## Exd2 (Exonuclease 3'-5' domain-containing protein 2) in Mus musculus

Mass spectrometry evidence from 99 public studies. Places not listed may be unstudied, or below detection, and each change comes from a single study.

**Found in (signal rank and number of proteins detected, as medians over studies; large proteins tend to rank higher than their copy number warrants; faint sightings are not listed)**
• primary neurons: rank 1500 of 9200 (1 study)
• round spermatids: rank 1900 of 6100 (2 studies, 1800 to 2000)
• KP-1 cells: rank 1500 of 3600 (1 study)
• spermatocytes: rank 2100 of 7000 (1 study)
• pancreas: rank 2600 of 7900 (1 study)
• cortical neurons: rank 3000 of 8600 (1 study)
• colon: rank 2900 of 7500 (3 studies, 2200 to 5300)
• spermatogonia: rank 2600 of 5900 (2 studies, 2500 to 2700)
• Neuro-2a cells: rank 2900 of 7200 (2 studies, 2200 to 3600)
• full-grown oocytes: rank 2200 of 4200 (1 study)
• testis: rank 2800 of 6600 (6 studies, 2100 to 3700)
• pancreatic islets: rank 3400 of 8500 (2 studies, 2500 to 4300)
• spinal cord stem cell cultures: rank 2600 of 4900 (1 study)
• KPK cells: rank 2300 of 3700 (1 study)
• oocytes: rank 2700 of 4700 (2 studies, 2400 to 2900)
• lung adenocarcinoma cells: rank 2900 of 5500 (1 study)
• retina: rank 3500 of 6700 (2 studies, 2700 to 4200)
• embryonic fibroblasts: rank 4100 of 8600 (2 studies, 2500 to 5600)
• spinal cord macrophages: rank 4000 of 8400 (1 study)
• brown adipose tissue: rank 3300 of 5300 (1 study)
• striatum: rank 4200 of 8800 (1 study)
• mini-oocytes: rank 3600 of 6000 (1 study)
• colon epithelium (Mus musculus with Citrobacter rodentium): rank 3700 of 6300 (1 study)
• colon epithelial cells: rank 4100 of 7300 (2 studies, 3600 to 4600)
• brain: rank 3900 of 6800 (6 studies, 2700 to 5200)
• IMG microglial cells: rank 4300 of 8100 (1 study)
• microglia: rank 4100 of 7400 (1 study)
• CGR8 cells: rank 3800 of 6000 (1 study)
• cerebral cortex: rank 4100 of 6800 (4 studies, 2700 to 4200)
• ML-1 cells: rank 4100 of 7000 (1 study)
• embryonic cerebral cortex: rank 3600 of 5300 (1 study)
• hepatoma cells: rank 4600 of 8600 (1 study)
• embryonic stem cells: rank 4100 of 6800 (7 studies, 1800 to 5300)
• mIMCD3 cells: rank 3700 of 5400 (1 study)
• intestinal epithelial cells: rank 4400 of 7300 (1 study)
• muscle stem cells: rank 4200 of 6900 (1 study)
• hippocampus: rank 4600 of 8000 (2 studies, 4600 to 4700)
• embryo head: rank 4500 of 7400 (1 study)
• hepatocytes: rank 4600 of 7700 (2 studies, 4200 to 4900)
• prefrontal cortex: rank 4200 of 6300 (2 studies, 4200 to 4300)
• CD8+ T cells: rank 4500 of 7100 (2 studies, 3900 to 5100)
• hippocampal neurons: rank 4800 of 8000 (1 study)
• kidney: rank 4800 of 7900 (3 studies, 4700 to 5100)
• glomeruli: rank 5500 of 9700 (1 study)
• BV-2 cells: rank 5000 of 8100 (1 study)
• liver: rank 4700 of 7100 (6 studies, 500 to 5900)
• C2C12 cells: rank 4800 of 7200 (1 study)
• B16-F10 cells: rank 4900 of 7400 (1 study)
• brain endothelial cells: rank 4900 of 7200 (1 study)
• dorsal root ganglion: rank 5600 of 8800 (2 studies, 5300 to 5900)

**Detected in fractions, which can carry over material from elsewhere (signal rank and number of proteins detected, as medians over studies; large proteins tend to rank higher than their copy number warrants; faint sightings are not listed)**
• mesothelial cells, membranes: rank 1700 of 6000 (1 study)
• cerebral cortex, synaptosomes: rank 2200 of 8100 (1 study)
• hippocampus, synaptosomes: rank 2200 of 8100 (1 study)

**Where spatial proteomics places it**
• mitochondrion: cortical neurons

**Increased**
• primary B cells from mouse lymph nodes; activated vs naive: 3× (n=3)
• C2C12 mouse myoblast cell lysates; Igf2 GGCT motif deletion vs wild type: 1.5×
• EpCAM+ colonic epithelial cells sorted from distal colon of C57BL/6 mice; wild-type C. rodentium-attached cells (6 dpi) vs uninfected: 1.4× (n=3)
• EpCAM+ colonic epithelial cells sorted from distal colon of C57BL/6 mice; CRM12 C. rodentium-attached cells (6 dpi) vs uninfected: 1.4× (n=3)
• mouse embryonic fibroblasts and early iPSC colonies during reprogramming with Yamanaka factors; day 3 vs day 0 of reprogramming, CYLD-deficient: 1.8× (n=3)
• mouse EPP2 pancreatic cancer cells with doxycycline-induced Cas9; Elp3 knockout vs control, both with 50 nM rapamycin: 1.6× (n=5)
• hippocampus of adult mice; type 2 diabetes (DMSO vehicle) vs healthy control: 2.7× (n=4)
• intestinal epithelial cells isolated from the colon of mice; wild-type Citrobacter rodentium infection vs uninfected: 1.4× (n=2)
• allograft tumors of mouse melanoma cells grown in C57BL/6 mice; Ndufs4 knockout vs non-targeting control: 1.3× (n=4)
• oocytes isolated from mouse ovaries; postnatal day 15 vs day 10: 1.9× (n=6)
• sorted male germ cells from mouse testis; zygotene vs leptotene spermatocytes: 2.1× (n=3)
• sorted male germ cells from mouse testis; early pachytene vs zygotene spermatocytes: 1.5× (n=3)

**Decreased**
• in vitro activated cytotoxic T lymphocytes from mouse, maintained in IL-2; Usp30 knockout vs wild type, IL-2 maintained: 2× (n=4)
• in vitro activated cytotoxic T lymphocytes from mouse, maintained in IL-2; Usp30 knockout vs wild type, both restimulated with anti-CD3 for 4.5 h plus cycloheximide: 2× (n=4)
• mouse embryonic stem cell-derived gastruloids; 72 h vs 0 h: quantified only in 0 h (n=3)
• mouse embryonic stem cell-derived gastruloids; 96 h vs 0 h: quantified only in 0 h (n=3)
• mouse embryonic stem cell-derived gastruloids; 120 h vs 0 h: quantified only in 0 h (n=3)
• mouse Hepa1-6 hepatoma cells; 6-AN/Cys@ZIF-8 (24 h) vs untreated: quantified only in control (n=4)
• mouse oocytes and preimplantation embryos; late 2-cell embryo vs late 1-cell embryo: quantified only in late 1-cell (n=3)
• mouse macrophages in culture; Neisseria OMVs (50 µg/mL, 24 h) vs PBS: 1.7× (n=3)
• oocyte-like cells (mini-oocytes) induced in culture from mouse embryonic stem cells vs fully grown oocytes collected from ovaries of mice; 4F mini-oocytes (day 21) vs in vivo fully grown oocytes: 2.5× (n=3)
• oocyte-like cells (mini-oocytes) induced in culture from mouse embryonic stem cells vs fully grown oocytes collected from ovaries of mice; 8F mini-oocytes (day 21) vs in vivo fully grown oocytes: 2.9× (n=3)
• sorted male germ cells from mouse testis; early diplotene vs late pachytene spermatocytes: 1.5× (n=3)

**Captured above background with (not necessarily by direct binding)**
• cerebral cortex of E18.5 mouse embryos; anti-Menin pull-down vs control IgG pull-down: quantified only in Menin IP (n=2)
• immunoprecipitations from nuclear extracts of mouse E14 embryonic stem cells; anti-JARID2 IP vs IgG control IP: quantified only in JARID2 WT (n=3)
• lysates of differentiated mouse Neuro-2a cells; TRAK RNA probe pull-down vs FLUC RNA probe pull-down: 3.6× (n=4)

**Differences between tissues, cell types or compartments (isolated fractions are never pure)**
• Mus musculus; dorsal spinal cord vs dorsal root ganglia: 1.7× higher (n=6)
• Mus musculus; kidney vs brain: 1.3× lower (n=2)
• Mus musculus; liver vs brain: 1.4× lower (n=2)